KLC1, Kinesin light chain in Equus caballus

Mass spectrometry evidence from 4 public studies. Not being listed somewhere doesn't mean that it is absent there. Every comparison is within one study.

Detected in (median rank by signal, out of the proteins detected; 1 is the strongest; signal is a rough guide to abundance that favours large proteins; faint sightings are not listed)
• myofibroblasts: #350 of 3200 (1 study)
• right ventricle: #1200 of 4600 (1 study)
• right atrium: #1500 of 3900 (2 studies, 1100 to 2000)
• left ventricle: #1500 of 3600 (2 studies, 1200 to 1800)
• left atrium: #1600 of 3800 (2 studies, 1200 to 2000)
• superficial digital flexor tendon: #2000 of 4600 (1 study)
• common digital extensor tendon: #2000 of 3800 (1 study)
• deep digital flexor tendon: #2000 of 3900 (1 study)